# Myh7b – Myosin heavy chain 7B, Rattus norvegicus [B6RK61]

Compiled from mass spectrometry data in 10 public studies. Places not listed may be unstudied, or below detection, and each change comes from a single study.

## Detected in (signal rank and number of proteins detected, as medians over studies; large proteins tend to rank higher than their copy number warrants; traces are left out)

skeletal muscle — #350 of 3400 (1 study)
heart — #1200 of 5500 (4 studies, 150 to 2200)
Sertoli cells — #1500 of 4400 (1 study)
spermatids — #1900 of 4200 (1 study)
heart left ventricle — #1700 of 3400 (3 studies, 260 to 1800)
spermatocytes — #2200 of 4300 (1 study)
primitive heart tube — #4800 of 7100 (1 study)

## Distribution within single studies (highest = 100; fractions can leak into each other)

skeletal muscle 100

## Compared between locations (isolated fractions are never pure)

leg muscle vs kidney [Rattus norvegicus]: quantified only in leg muscle (n=4)